# Untargeted metabolite profile of blood plasma from children aged 8 to 10 years

Each child in this study gave a single blood plasma sample. The samples were profiled by untargeted reversed-phase liquid chromatography–mass spectrometry in positive ion mode. The work aimed to relate circulating metabolites to body composition, thigh muscle size and quality measured by ultrasound, and knee-extension strength, power and fatigability.

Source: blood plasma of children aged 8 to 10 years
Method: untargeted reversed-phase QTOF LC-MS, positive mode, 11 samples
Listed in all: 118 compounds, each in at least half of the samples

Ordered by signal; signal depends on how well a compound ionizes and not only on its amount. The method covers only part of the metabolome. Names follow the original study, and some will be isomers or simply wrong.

molecule	seen in
Isoleucine	11/11
LPC 16:0	11/11
3-Methylxanthine	11/11
Tryptophan	11/11
Tyrosine	11/11
Valine	11/11
Methionine	11/11
1-Methylxanthine	11/11
Uric acid	11/11
5-Aminopentanoic acid	11/11
SM 18:1;O2/24:0	11/11
Cholesterol	11/11
Kynurenine	11/11
Octanoylcarnitine (tentative)	11/11
CAR 18:1 (tentative)	11/11
Acetylcarnitine	11/11
Indole-3-acetaldehyde	11/11
Glycochenodeoxycholic acid	11/11
Serotonin	10/11
Phenylalanine	11/11
Pipecolic acid	10/11
Citric acid	11/11
Isobutyrylcarnitine (tentative)	11/11
Theobromine	11/11
Isovalerylcarnitine (tentative)	11/11
Pyroglutamic acid	11/11
PC 16:0_18:0	11/11
Hypoxanthine	11/11
Indole-3-acetic acid	11/11
Hippuric acid	11/11
CAR 8:1 (tentative)	11/11
CAR 3:0 (tentative)	11/11
Cortisol	11/11
N-Acetylserine	11/11
Proline	8/11
LPE 18:0	11/11
Oleic acid	10/11
Butyrylcarnitine (tentative)	11/11
Hexanoylcarnitine (tentative)	11/11
Ursodiol	9/11
Biliverdin	11/11
DG 16:0_16:0	11/11
CAR 18:0 (tentative)	11/11
LPC 20:0	11/11
Nicotinamide	11/11
MG 18:1	11/11
CAR 12:1 (tentative)	11/11
Carnitine	11/11
3-Amino-4-hydroxybenzoic acid	11/11
Glycocholic acid	11/11
trans-4-Hydroxyproline	8/11
Thyroxine	11/11
alpha-Tocopherol	11/11
3-Hydroxybenzaldehyde	11/11
Glucose	9/11
Glycerophosphocholine	10/11
Azelaic acid	11/11
Threonine	10/11
Lysine	11/11
Uridine	11/11
gamma-Linolenic acid	10/11
Cortisone	11/11
Pantothenic acid	11/11
Creatine	6/11
CAR 12:0	11/11
CAR 14:1 (tentative)	11/11
5-Hydroxytryptophan	9/11
Homogentisic acid	8/11
Elaidic acid	6/11
3-Methoxytyrosine	9/11
Kynurenic acid	10/11
Spermidine	11/11
Phosphocholine	11/11
Guanine	10/11
Caffeine	8/11
Cholesterol sulfate	8/11
Prostaglandin E2	8/11
Carnosine	9/11
Calcidiol	11/11
Asparagine	10/11
Adenosine	11/11
Suberic acid	11/11
Cysteic acid	11/11
Glutathione disulfide	10/11
AMP	7/11
Cystathionine	8/11
1-Methyladenosine	11/11
Alanine	7/11
Ornithine	11/11
IMP	11/11
Spermine	11/11
5'-Methylthioadenosine	11/11
4-Quinolinecarboxylic acid	8/11
Adipic acid	9/11
Glucosaminic acid	11/11
CAR 20:2 (tentative)	11/11
Sebacic acid	8/11
CAR 20:0 (tentative)	11/11
Arginine	11/11
Eicosenoylcarnitine (tentative)	6/11
Estrone	9/11
CDP-choline	8/11
Hydroxylysine	6/11
dUMP	9/11
Desmosterol	7/11
Phosphoethanolamine	9/11
Selenomethionine	9/11
N-Acetylneuraminic acid	10/11
Urocanic acid	6/11
Corticosterone	9/11
Nonanoic acid	8/11
Gentisuric acid	9/11
Histidine	7/11
N-Acetylglycine	8/11
Riboflavin	7/11
Pimelic acid	6/11
MG 14:0	7/11
NAD+	6/11

Isoleucine leads, followed by lysophosphatidylcholine 16:0, 3-methylxanthine, tryptophan, tyrosine and valine. The methylxanthines (3-methylxanthine, 1-methylxanthine, theobromine) derive from dietary caffeine and theobromine, such as from chocolate, tea or soft drinks. Intensities in positive-mode LC-MS depend strongly on how well each compound ionizes, so the ranking is not a measure of concentration, and many of the acylcarnitine assignments are tentative.